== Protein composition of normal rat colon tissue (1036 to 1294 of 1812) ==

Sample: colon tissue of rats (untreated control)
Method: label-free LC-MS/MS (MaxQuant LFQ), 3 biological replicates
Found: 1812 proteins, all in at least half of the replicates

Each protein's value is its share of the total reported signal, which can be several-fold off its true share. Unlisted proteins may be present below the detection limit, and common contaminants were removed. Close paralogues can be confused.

rank	gene_name	abundance (ppm)	found_in
1036	Pigr	50	3/3
1037	Pdlim4	50	3/3
1038	Hexa	50	3/3
1039	Ppp1ca	50	3/3
1040	Eloc	49	3/3
1041	Cenpv	49	3/3
1042	Aimp1	49	3/3
1043	Ndrg2	49	3/3
1044	Etf1	49	3/3
1045	Afm	48	3/3
1046	Lypla1	48	3/3
1047	Ptpa	48	3/3
1048	Lman1	48	3/3
1049	Stt3a	48	3/3
1050	Rps24	47	3/3
1051	Add3	47	3/3
1052	Ces1c	47	3/3
1053	Ube2i	47	3/3
1054	Ndufa5	47	3/3
1055	Sar1a	47	3/3
1056	Fkbp4	47	3/3
1057	Calb2	47	3/3
1058	Timm8a	47	3/3
1059	Acaa1a/Acaa1b	47	3/3
1060	Snx2	47	3/3
1061	Gvin1	47	3/3
1062	Rps25	46	3/3
1063	Cttn	46	3/3
1064	Atl3	46	3/3
1065	Sf3b1	46	3/3
1066	Uchl3	45	3/3
1067	Fbl	45	3/3
1068	Spr	45	3/3
1069	Cnn2	45	3/3
1070	Elavl1	45	3/3
1071	Mri1	45	3/3
1072	Slc25a12	45	3/3
1073	Ndufs4	45	3/3
1074	Bag2	45	3/3
1075	Tuba4a	45	3/3
1076	Thy1	45	3/3
1077	Hnrnpr	45	3/3
1078	Rpl27a	45	3/3
1079	Anp32e	45	3/3
1080	Ndufa6	44	3/3
1081	Pcmt1	44	3/3
1082	Fdps	44	3/3
1083	Siae	44	3/3
1084	Sf3a1	44	3/3
1085	Pafah1b2	44	3/3
1086	C4	44	3/3
1087	Crk	44	3/3
1088	Erap1	44	3/3
1089	Ppp5c	43	3/3
1090	Nsf	43	3/3
1091	Lman2	43	3/3
1092	Cyb5b	43	3/3
1093	Mrpl12	43	3/3
1094	Nampt	43	3/3
1095	Eif4a2	43	3/3
1096	Cops4	43	3/3
1097	Gars1	43	3/3
1098	Psmd4	43	3/3
1099	Mthfd1	43	3/3
1100	Dnm1l	43	3/3
1101	Rps6ka3	42	3/3
1102	Atp5mk	42	2/3
1103	Tpr	42	3/3
1104	Dpp4	42	3/3
1105	Timm13	42	3/3
1106	Vps4b	42	3/3
1107	Sarnp	42	3/3
1108	Isoc1	42	3/3
1109	Eif5	41	3/3
1110	Cpne3	41	3/3
1111	Psma3	41	3/3
1112	Hp	41	3/3
1113	Eml1	41	3/3
1114	Cfh	41	3/3
1115	LOC100912599	41	3/3
1116	Nop56	41	3/3
1117	Gna13	41	3/3
1118	Ndufb4	41	2/3
1119	Prmt1	41	3/3
1120	Glul	41	3/3
1121	Caprin1	41	3/3
1122	Ndufv3	41	3/3
1123	Ptgis	40	3/3
1124	Basp1	40	3/3
1125	Iah1	40	3/3
1126	Stat1	40	3/3
1127	Col5a2	40	2/3
1128	Ccar2	40	3/3
1129	Psmd6	40	3/3
1130	Dhx15	39	3/3
1131	Gnaq	39	3/3
1132	Gpd2	39	3/3
1133	Mars	39	3/3
1134	Pir	39	3/3
1135	Dad1	39	3/3
1136	Sec23a	38	3/3
1137	Dpep1	38	3/3
1138	Nap1l4	38	3/3
1139	Hsd17b11	38	3/3
1140	Rbm39	38	3/3
1141	Cfb	38	2/3
1142	Samm50	38	3/3
1143	Grb2	38	3/3
1144	Ruvbl1	38	3/3
1145	Sec22b	38	3/3
1146	Ndufs8	38	3/3
1147	Me2	38	3/3
1148	Vps29	37	3/3
1149	Sord	37	3/3
1150	Csnk2a1	37	3/3
1151	Blmh	37	3/3
1152	Prkca	37	3/3
1153	Ssb	37	3/3
1154	Flot1	37	3/3
1155	Tcea1	37	3/3
1156	Hpgd	37	3/3
1157	LOC103690070	37	3/3
1158	Hmgn5	37	3/3
1159	Bcap31	37	3/3
1160	Galk2	37	3/3
1161	Iars	37	3/3
1162	Pcyox1	37	3/3
1163	Cbx1	37	3/3
1164	Mt-nd5	36	3/3
1165	Mzb1	36	3/3
1166	Cdh13	36	3/3
1167	Rbbp4	36	3/3
1168	Rcc1	36	3/3
1169	Rab5b	36	3/3
1170	Plp2	36	3/3
1171	Slc4a1	36	3/3
1172	Tmt1b	36	3/3
1173	Sdhc	36	3/3
1174	Rac2	36	3/3
1175	Prxl2a	36	3/3
1176	Ppp1r7	36	3/3
1177	Add1	36	3/3
1178	Bola2	35	3/3
1179	Gnai3	35	3/3
1180	Rps26	35	3/3
1181	Rpl24	35	3/3
1182	Rcc2	35	3/3
1183	Arl6ip5	35	3/3
1184	Hk2	35	3/3
1185	Gm2a	35	3/3
1186	Rbm8a	35	3/3
1187	Mat2b	35	3/3
1188	Itih4	35	3/3
1189	Eif2s2	35	3/3
1190	Khdrbs1	35	3/3
1191	Hnrnpll	35	3/3
1192	Col6a4	35	3/3
1193	Itga6	35	3/3
1194	Vtn	35	3/3
1195	Snx3	34	3/3
1196	Uqcr10	34	3/3
1197	Eci2	34	3/3
1198	Picalm	34	3/3
1199	Lars	34	3/3
1200	Gmfb	34	3/3
1201	Ccn3	34	3/3
1202	Prpf8	34	3/3
1203	Thop1	34	3/3
1204	Ddb1	34	3/3
1205	Ist1	34	3/3
1206	Cd2ap	34	3/3
1207	Stt3b	34	3/3
1208	Dhrs11	33	3/3
1209	Ddx6	33	3/3
1210	Napa	33	3/3
1211	Nop58	33	3/3
1212	Bag3	33	3/3
1213	Pck1	33	3/3
1214	Cap2	33	3/3
1215	Atp6v1g1	33	3/3
1216	Fkbp2	33	3/3
1217	Ndufb11	33	3/3
1218	Ugt2b10	33	3/3
1219	Pfas	33	3/3
1220	Ptgr1	33	3/3
1221	Cmbl	33	3/3
1222	Arl1	33	3/3
1223	Eif4b	33	2/3
1224	Dtnb	33	2/3
1225	Rab35	33	3/3
1226	Naxe	32	3/3
1227	Mpi	32	3/3
1228	Opa1	32	3/3
1229	Tubb3	32	3/3
1230	Glrx3	32	3/3
1231	S100a13	32	3/3
1232	Rhog	32	3/3
1233	Slc25a20	32	3/3
1234	Shmt1	32	3/3
1235	Nckap1	32	3/3
1236	Psmb7	32	3/3
1237	Mccc1	32	3/3
1238	Papss2	32	3/3
1239	Fabp1	32	2/3
1240	Psmb6	32	2/3
1241	Bckdha	32	3/3
1242	Metap1	32	3/3
1243	Nme1	31	3/3
1244	Fam120a	31	3/3
1245	Mustn1	31	3/3
1246	Tnpo1	31	3/3
1247	Gnpnat1	31	3/3
1248	Fam162a	31	3/3
1249	Dcps	31	3/3
1250	Ndufa11	31	3/3
1251	Atp5if1	31	3/3
1252	Tstd1	31	3/3
1253	Atp2b1	31	3/3
1254	Sf3a3	31	3/3
1255	Eno3	31	2/3
1256	Carhsp1	31	3/3
1257	Rbm3	31	3/3
1258	Usp14	31	3/3
1259	Raly	30	3/3
1260	Sacm1l	30	3/3
1261	Sec61a1	30	3/3
1262	Sec24c	30	3/3
1263	Snrnp70	30	3/3
1264	Dhrs4	30	3/3
1265	Spint2	30	3/3
1266	Dbt	30	3/3
1267	Eif3h	30	3/3
1268	Eif4g1	30	3/3
1269	Eif3e	30	3/3
1270	Tomm70	29	3/3
1271	Dhfr	29	3/3
1272	Myo7b	29	3/3
1273	Ugt1a7	29	3/3
1274	F11r	29	3/3
1275	Vwa5a	29	3/3
1276	Hnrnpul1	29	3/3
1277	Bcas1	29	3/3
1278	Me1	29	3/3
1279	Washc5	29	3/3
1280	Galnt7	29	3/3
1281	Lsp1	29	3/3
1282	Minpp1	29	3/3
1283	Psmd12	29	3/3
1284	Ndufb5	28	3/3
1285	Pgap1	28	3/3
1286	Stoml2	28	3/3
1287	Alyref	28	3/3
1288	Snrpa1	28	3/3
1289	Ppil1	28	2/3
1290	Snx9	28	3/3
1291	Gorasp2	28	3/3
1292	Acat2	28	3/3
1293	Plcb3	28	3/3
1294	Ndufa12	28	3/3